== CCDC34 – Coiled-coil domain-containing protein 34, Homo sapiens ==

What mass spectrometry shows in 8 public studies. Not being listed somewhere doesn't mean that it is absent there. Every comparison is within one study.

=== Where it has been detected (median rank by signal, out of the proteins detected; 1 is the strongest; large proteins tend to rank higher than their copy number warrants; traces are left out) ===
OV81.2 cells: rank 5000 of 7200 (1 study)

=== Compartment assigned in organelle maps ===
mitochondrion (UniProt gives cell projection and cilium): NCI-H1975 cells, NCI-H2009 cells

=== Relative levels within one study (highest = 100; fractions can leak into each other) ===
Jurkat cells 100, BE-13 cells 73, A3 cells 70, REH cells 61, down to NALM-16 cells 8

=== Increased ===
miR-34a vs negative control siRNA [human HEK293T cells]: 1.3× (n=5)
MG132 vs DMSO in complete medium [human HEK293T cells]: 2× (n=4)
MG132 vs DMSO in cysteine-free medium [human HEK293T cells]: 2× (n=4)

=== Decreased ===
influenza A virus infection (18 h) vs mock [human A549 cells]: quantified only in mock (n=3)
10 mM FAC with copper vs untreated [human Huh7 hepatoma cells]: 1.9× (n=4)
IFN-γ (24 h) vs no IFN-γ, both with PTP4A1 siRNA [human NCI-H1944 lung adenocarcinoma cells]: 1.3× (n=3)
IFN-γ (48 h) vs no IFN-γ, both with PTP4A1 siRNA [human NCI-H1944 lung adenocarcinoma cells]: 1.6× (n=3)

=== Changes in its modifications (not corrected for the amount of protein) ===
S52 phosphorylation (Q96HJ3): 10% serum (10 min) vs untreated [human BT-474 cells]: 2.5× lower (n=4)